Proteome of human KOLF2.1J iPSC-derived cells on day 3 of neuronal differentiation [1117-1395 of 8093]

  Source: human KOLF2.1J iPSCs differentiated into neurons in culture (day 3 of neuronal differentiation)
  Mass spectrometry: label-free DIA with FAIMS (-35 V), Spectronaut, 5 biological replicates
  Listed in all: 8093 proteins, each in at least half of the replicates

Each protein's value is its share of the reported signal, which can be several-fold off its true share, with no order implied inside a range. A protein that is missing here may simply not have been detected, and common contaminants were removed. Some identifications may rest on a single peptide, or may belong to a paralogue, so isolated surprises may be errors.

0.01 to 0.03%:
gene,protein
A0A0B4J2A0,Sedoheptulokinase
AASS,"Alpha-aminoadipic semialdehyde synthase, mitochondrial"
ABCF3,ATP-binding cassette sub-family F member 3
ABR,Active breakpoint cluster region-related protein
ACAD8,"Isobutyryl-CoA dehydrogenase, mitochondrial"
ACSL4,Long-chain-fatty-acid--CoA ligase 4
ACTC1/ACTA1,"Actin, alpha cardiac muscle 1"
AFG3L2,Mitochondrial inner membrane m-AAA protease component AFG3L2
AIMP2,Aminoacyl tRNA synthase complex-interacting multifunctional protein 2
AK1,Adenylate kinase isoenzyme 1
ANKHD1,Ankyrin repeat and KH domain-containing protein 1
AP1B1,AP-1 complex subunit beta-1
AP2M1,AP-2 complex subunit mu
APEH,Acylamino-acid-releasing enzyme
AQR,RNA helicase aquarius
ARCN1,Coatomer subunit delta
ARHGAP1,Rho GTPase-activating protein 1
ARID3A,AT-rich interactive domain-containing protein 3A
ARL1,ADP-ribosylation factor-like protein 1
ARL3,ADP-ribosylation factor-like protein 3
ASH2L,Set1/Ash2 histone methyltransferase complex subunit ASH2
ATAT1,Alpha-tubulin N-acetyltransferase 1
ATP1B1,Sodium/potassium-transporting ATPase subunit beta-1
ATP6V0A1,V-type proton ATPase 116 kDa subunit a 1
BAG6,Large proline-rich protein BAG6
BCKDHA,"2-oxoisovalerate dehydrogenase subunit alpha, mitochondrial"
BTBD17,BTB/POZ domain-containing protein 17
BYSL,Bystin
CADM3,Cell adhesion molecule 3
CAMKV,CaM kinase-like vesicle-associated protein
CBFB,Core-binding factor subunit beta
CDH2,Cadherin-2
CDS2,Phosphatidate cytidylyltransferase 2
CELF1,CUGBP Elav-like family member 1
CEP170,Centrosomal protein of 170 kDa
CHAMP1,Chromosome alignment-maintaining phosphoprotein 1
CHD7,Chromodomain-helicase-DNA-binding protein 7
CHLSN,Protein cholesin
CLPTM1,Putative lipid scramblase CLPTM1
CMTR1,Cap-specific mRNA (nucleoside-2'-O-)-methyltransferase 1
CNN2,Calponin-2
CNPY3,Protein canopy homolog 3
COLGALT1,Procollagen galactosyltransferase 1
COMMD7,COMM domain-containing protein 7
COPB2,Coatomer subunit beta'
COPG1,Coatomer subunit gamma-1
COPS2,COP9 signalosome complex subunit 2
CPSF2,Cleavage and polyadenylation specificity factor subunit 2
CPVL,Probable serine carboxypeptidase CPVL
CRK,Adapter molecule crk
CRNKL1,Crooked neck-like protein 1
CSK,Tyrosine-protein kinase CSK
CTNNB1,Catenin beta-1
CTPS2,CTP synthase 2
CYB5R3,NADH-cytochrome b5 reductase 3
DCTN4,Dynactin subunit 4
DCTN5,Dynactin subunit 5
DCTN6,Dynactin subunit 6
DDOST,Dolichyl-diphosphooligosaccharide--protein glycosyltransferase 48 kDa subunit
DDT,D-dopachrome decarboxylase
DDX21,Nucleolar RNA helicase 2
DLL3,Delta-like protein 3
DNAJA3,"DnaJ homolog subfamily A member 3, mitochondrial"
DNAJC11,DnaJ homolog subfamily C member 11
DNM1,Dynamin-1
DOCK7,Dedicator of cytokinesis protein 7
DYNC1LI2,Cytoplasmic dynein 1 light intermediate chain 2
EDC4,Enhancer of mRNA-decapping protein 4
EEF1B2,Elongation factor 1-beta
EEF2K,Eukaryotic elongation factor 2 kinase
EHD1,EH domain-containing protein 1
EHMT1,Histone-lysine N-methyltransferase EHMT1
EIF2B4,Translation initiation factor eIF2B subunit delta
EIF3D,Eukaryotic translation initiation factor 3 subunit D
EIF3M,Eukaryotic translation initiation factor 3 subunit M
EIF5,Eukaryotic translation initiation factor 5
EIF6,Eukaryotic translation initiation factor 6
ELP1,Elongator complex protein 1
EMD,Emerin
ERLIN2,Erlin-2
EXOC5,Exocyst complex component 5
EXOSC1,Exosome complex component CSL4
EXOSC4,Exosome complex component RRP41
EXOSC7,Exosome complex component RRP42
FAM98A,Protein FAM98A
FARP1,"FERM, ARHGEF and pleckstrin domain-containing protein 1"
FERMT2,Fermitin family homolog 2
FGD4,"FYVE, RhoGEF and PH domain containing 4"
FGFBP3,Fibroblast growth factor-binding protein 3
FIP1L1,Pre-mRNA 3'-end-processing factor FIP1
FLOT1,Flotillin-1
FTO,Alpha-ketoglutarate-dependent dioxygenase FTO
FXR1,RNA-binding protein FXR1
GATAD2A,Transcriptional repressor p66-alpha
GFM1,"Elongation factor G, mitochondrial"
GFRA1,GDNF family receptor alpha-1
GGCT,Gamma-glutamylcyclotransferase
GMPPB,Mannose-1-phosphate guanylyltransferase catalytic subunit beta
GNAQ,Guanine nucleotide-binding protein G(q) subunit alpha
GNPDA1,Glucosamine-6-phosphate deaminase 1
GOT1,"Aspartate aminotransferase, cytoplasmic"
GPM6B,Glycoprotein M6B
GTF2F1,General transcription factor IIF subunit 1
GTF2F2,General transcription factor IIF subunit 2
GTF3C1,General transcription factor 3C polypeptide 1
GTPBP4,GTP-binding protein 4
H2BC1,Histone H2B type 1-A
H3C1/H3-3A/H3-4/…,Histone H3.1
H7C0C1,"ATP synthase peripheral stalk subunit OSCP, mitochondrial"
HAT1,Histone acetyltransferase type B catalytic subunit
HGS,Hepatocyte growth factor-regulated tyrosine kinase substrate
HSPA14,Heat shock 70 kDa protein 14
IARS2,"Isoleucine--tRNA ligase, mitochondrial"
IGFBPL1,Insulin-like growth factor-binding protein-like 1
ILVBL,2-hydroxyacyl-CoA lyase 2
IMPA1,Inositol monophosphatase 1
IPO4,Importin-4
ITGB1,Integrin beta-1
KTN1,Kinectin
LANCL2,LanC-like protein 2
LGMN,Legumain
LSM12,Protein LSM12
MAGED1,Melanoma-associated antigen D1
MAP1S,Microtubule-associated protein 1S
MBD3,Methyl-CpG-binding domain protein 3
MDN1,Midasin
MICU2,"Calcium uptake protein 2, mitochondrial"
MRPL11,Large ribosomal subunit protein uL11m
MRPL23,Large ribosomal subunit protein uL23m
MRPL24,Large ribosomal subunit protein uL24m
MRPL38,Large ribosomal subunit protein mL38
MRPS18A,Large ribosomal subunit protein mL66
MRPS5,Small ribosomal subunit protein uS5m
MTA1,Metastasis-associated protein MTA1
MTHFD2,"Bifunctional methylenetetrahydrofolate dehydrogenase/cyclohydrolase, mitochondrial"
MYG1,MYG1 exonuclease
NDUFB10,NADH dehydrogenase [ubiquinone] 1 beta subcomplex subunit 10
NDUFS3,"NADH dehydrogenase [ubiquinone] iron-sulfur protein 3, mitochondrial"
NEUROG2,Neurogenin-2
NIT2,Omega-amidase NIT2
NNT,"NAD(P) transhydrogenase, mitochondrial"
NOL6,Nucleolar protein 6
NOP2,28S rRNA (cytosine(4447)-C(5))-methyltransferase
NOP9,Nucleolar protein 9
NT5DC1,5'-nucleotidase domain-containing protein 1
NT5DC2,5'-nucleotidase domain-containing protein 2
NTMT1,N-terminal Xaa-Pro-Lys N-methyltransferase 1
NUP160,Nuclear pore complex protein Nup160
NUP43,Nucleoporin Nup43
NUP85,Nuclear pore complex protein Nup85
NUP88,Nuclear pore complex protein Nup88
OAT,"Ornithine aminotransferase, mitochondrial"
OSBP,Oxysterol-binding protein 1
OSTC,Oligosaccharyltransferase complex subunit OSTC
PAM16,Coronin
PCYOX1,Prenylcysteine oxidase 1
PFKL,"ATP-dependent 6-phosphofructokinase, liver type"
PHIP,PH-interacting protein
PIGS,GPI-anchor transamidase component PIGS
PIGU,GPI-anchor transamidase component PIGU
PIN1,Peptidyl-prolyl cis-trans isomerase NIMA-interacting 1
PLEC,Plectin
PLOD1,"Procollagen-lysine,2-oxoglutarate 5-dioxygenase 1"
PLXNB2,Plexin-B2
PNN,Pinin
POGZ,Pogo transposable element with ZNF domain
POLR2A,DNA-directed RNA polymerase II subunit RPB1
POLR2G,DNA-directed RNA polymerase II subunit RPB7
PON2,Serum paraoxonase/arylesterase 2
POU3F2,"POU domain, class 3, transcription factor 2"
PPAT,Amidophosphoribosyltransferase
PPP1R17,Protein phosphatase 1 regulatory subunit 17
PPP2R2A,Serine/threonine-protein phosphatase 2A 55 kDa regulatory subunit B alpha isoform
PPP6R3,Serine/threonine-protein phosphatase 6 regulatory subunit 3
PPT1,Palmitoyl-protein thioesterase 1
PRKRA,Interferon-inducible double-stranded RNA-dependent protein kinase activator A
PRMT5,Protein arginine N-methyltransferase 5
PRP4K,Serine/threonine-protein kinase PRP4 homolog
PRPSAP1,Phosphoribosyl pyrophosphate synthase-associated protein 1
PSMD9,26S proteasome non-ATPase regulatory subunit 9
PSME4,Proteasome activator complex subunit 4
PTBP2,Polypyrimidine tract-binding protein 2
PTK7,Inactive tyrosine-protein kinase 7
RAB14,Ras-related protein Rab-14
RAB3GAP1,Rab3 GTPase-activating protein catalytic subunit
RAB8B,Ras-related protein Rab-8B
RABL6,Rab-like protein 6
RBFOX1,RNA binding protein fox-1 homolog 1
RBM12,RNA-binding protein 12
RBM12B,RNA-binding protein 12B
RCL1,RNA 3'-terminal phosphate cyclase-like protein
RCN1,Reticulocalbin-1
RCOR2,REST corepressor 2
RETREG3,Reticulophagy regulator 3
RFX1,MHC class II regulatory factor RFX1
ROMO1,Reactive oxygen species modulator 1
RPA2,Replication protein A 32 kDa subunit
RPF2,Ribosome production factor 2 homolog
RPS12,Small ribosomal subunit protein eS12
RPS16,Small ribosomal subunit protein uS9
RPS4Y1,"Small ribosomal subunit protein eS4, Y isoform 1"
RPS6KB1,Ribosomal protein S6 kinase beta-1
RRM2,Ribonucleoside-diphosphate reductase subunit M2
RRP12,RRP12-like protein
RRP7A,Ribosomal RNA-processing protein 7 homolog A
RRP9,U3 small nucleolar RNA-interacting protein 2
RTCA,RNA 3'-terminal phosphate cyclase
RTF1,RNA polymerase-associated protein RTF1 homolog
RTL9,Retrotransposon Gag-like protein 9
RTN4,
SCFD1,Sec1 family domain-containing protein 1
SCML2,Sex comb on midleg-like protein 2
SCRIB,Protein scribble homolog
SEC24C,Protein transport protein Sec24C
SEC61B,Protein transport protein Sec61 subunit beta
SELENON,Selenoprotein N
SF3A1,Splicing factor 3A subunit 1
SFXN1,Sideroflexin-1
SH3GL1,Endophilin-A2
SHANK3,SH3 and multiple ankyrin repeat domains protein 3
SLC25A24,Mitochondrial adenyl nucleotide antiporter SLC25A24
SMC2,Structural maintenance of chromosomes protein 2
SMPD4,Sphingomyelin phosphodiesterase 4
SNRPB2,U2 small nuclear ribonucleoprotein B''
SNX6,Sorting nexin-6
SNX9,Sorting nexin-9
SPCS3,Signal peptidase complex subunit 3
SREK1,Splicing regulatory glutamic acid and lysine rich protein 1
STK24,non-specific serine/threonine protein kinase
STRN3,Striatin-3
STX7,Syntaxin-7
SUB1,Activated RNA polymerase II transcriptional coactivator p15
SUCLA2,"Succinate--CoA ligase [ADP-forming] subunit beta, mitochondrial"
SUGP2,SURP and G-patch domain-containing protein 2
SULT1A3/SULT1A4,Sulfotransferase 1A3
SUPT6H,Transcription elongation factor SPT6
SYMPK,Symplekin
TBC1D15,TBC1 domain family member 15
TBPL1,TATA box-binding protein-like 1
TCOF1,Treacle ribosome biogenesis factor 1
TDRD7,Tudor domain-containing protein 7
TFAM,"Transcription factor A, mitochondrial"
THOC2,THO complex subunit 2
THUMPD1,THUMP domain-containing protein 1
TLN1,Talin-1
TMED10,Transmembrane emp24 domain-containing protein 10
TMSB10,Thymosin beta-10
TNPO3,Transportin-3
TOMM22,Mitochondrial import receptor subunit TOM22 homolog
TOMM40,Mitochondrial import receptor subunit TOM40 homolog
TRIP12,E3 ubiquitin-protein ligase TRIP12
TRMT10C,tRNA methyltransferase 10 homolog C
TRMT6,tRNA (adenine(58)-N(1))-methyltransferase non-catalytic subunit TRM6
TRRAP,Transformation/transcription domain-associated protein
TWF2,Twinfilin-2
TXN,Thioredoxin
TXNDC5,Thioredoxin domain-containing protein 5
UBE2K,Ubiquitin-conjugating enzyme E2 K
UBE2O,(E3-independent) E2 ubiquitin-conjugating enzyme
UBR4,E3 ubiquitin-protein ligase UBR4
UBTF,Nucleolar transcription factor 1
UFD1,Ubiquitin recognition factor in ER-associated degradation protein 1
UFL1,E3 UFM1-protein ligase 1
UNC45B,Protein unc-45 homolog B
UPF1,Regulator of nonsense transcripts 1
UQCRC1,"Cytochrome b-c1 complex subunit 1, mitochondrial"
UQCRQ,Cytochrome b-c1 complex subunit 8
USO1,General vesicular transport factor p115
USP9Y,Ubiquitin carboxyl-terminal hydrolase 9Y
UTP18,U3 small nucleolar RNA-associated protein 18 homolog
VAPB,Vesicle-associated membrane protein-associated protein B/C
WDR5,WD repeat-containing protein 5
WIZ,WIZ zinc finger
XPO7,Exportin-7
ZC3H14,Zinc finger CCCH domain-containing protein 14
ZC3H15,Zinc finger CCCH domain-containing protein 15
ZCCHC3,Zinc finger CCHC domain-containing protein 3
ZMYM2,Zinc finger MYM-type protein 2
ZNF207,BUB3-interacting and GLEBS motif-containing protein ZNF207